Plasmodium falciparum PF3D7_1340500, DIX domain-containing protein

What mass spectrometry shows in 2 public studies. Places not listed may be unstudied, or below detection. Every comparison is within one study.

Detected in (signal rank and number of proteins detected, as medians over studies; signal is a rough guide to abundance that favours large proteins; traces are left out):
- cultured cells: #1700 of 4200 (1 study)

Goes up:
- DPL deletion vs wild type, day 6, in Plasmodium falciparum IGP2 gametocytes in cultured human red blood cells: 2.3-fold (n=4)
- DPL deletion vs wild type, day 9, in Plasmodium falciparum IGP2 gametocytes in cultured human red blood cells: 1.8-fold (n=4)

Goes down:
- GID1 knockout vs wild type, in Plasmodium falciparum parasites in cultured human red blood cells, whole cell lysate: 1.8-fold (n=5)
- GID2 knockout vs wild type, in Plasmodium falciparum parasites in cultured human red blood cells, whole cell lysate: 2.6-fold (n=5)
- GD1 knockout vs wild type, day 5, in Plasmodium falciparum gametocytes in cultured human red blood cells: 2.1-fold (n=5)

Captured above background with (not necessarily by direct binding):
- SPM3-BirA*-GFP pull-down vs parental control pull-down, in streptavidin pull-downs from Plasmodium falciparum 3D7-iGP stage III gametocytes grown in human erythrocytes: 2.2-fold (n=3)